## ANKFY1 (Rabankyrin-5), Bos taurus [A0A3Q1MD15]

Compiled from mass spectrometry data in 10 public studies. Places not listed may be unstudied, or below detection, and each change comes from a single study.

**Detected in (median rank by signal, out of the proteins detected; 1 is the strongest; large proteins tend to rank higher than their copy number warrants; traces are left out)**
  arcuate nucleus — rank 770 of 4300 (1 study)
  oocytes — rank 420 of 840 (1 study)
  8-12 cell embryo — rank 610 of 1600 (1 study)
  rumen epithelium — rank 1000 of 3000 (1 study)
  kidney — rank 1400 of 5200 (1 study)
  embryo — rank 980 of 1700 (1 study)
  anterior pituitary — rank 1600 of 3800 (1 study)
  granulosa cells — rank 1700 of 4100 (1 study)
  myoblasts — rank 2000 of 4800 (1 study)
  testis — rank 2900 of 4400 (1 study)